**ADP ribosylation factor 1 (ARF3), Felis catus**

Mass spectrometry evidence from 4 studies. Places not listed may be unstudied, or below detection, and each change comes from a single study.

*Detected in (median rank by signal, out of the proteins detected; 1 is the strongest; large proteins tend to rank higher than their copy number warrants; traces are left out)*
brain	rank 78 of 1300 (1 study)
blood serum	rank 140 of 1600 (1 study)
connective tissue	rank 170 of 1800 (1 study)
renal cortex	rank 380 of 2600 (1 study)
renal medulla	rank 450 of 2400 (1 study)
adipose tissue	rank 180 of 350 (1 study)
skeletal muscle	rank 560 of 2100 (1 study)